Trypanosoma cruzi Fe2OG dioxygenase domain-containing protein (TCDM_09818)

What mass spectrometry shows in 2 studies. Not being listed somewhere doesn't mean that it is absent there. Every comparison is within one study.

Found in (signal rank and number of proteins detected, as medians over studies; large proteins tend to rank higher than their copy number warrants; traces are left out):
- cultured cells: rank 740 of 3400 (2 studies, 610 to 880)
- cultured cells (Trypanosoma cruzi with Rattus norvegicus): rank 1300 of 3100 (1 study)

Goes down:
- metacyclic trypomastigotes vs epimastigotes — Trypanosoma cruzi Sylvio X10 metacyclic trypomastigotes purified from culture vs Trypanosoma cruzi Sylvio X10 epimastigotes from axenic culture — 2.1x (n=4)
- amastigotes vs epimastigotes — Trypanosoma cruzi Sylvio X10 amastigotes purified from infected H9-C2 cardiomyocyte cultures vs Trypanosoma cruzi Sylvio X10 epimastigotes from axenic culture — 2.8x (n=4)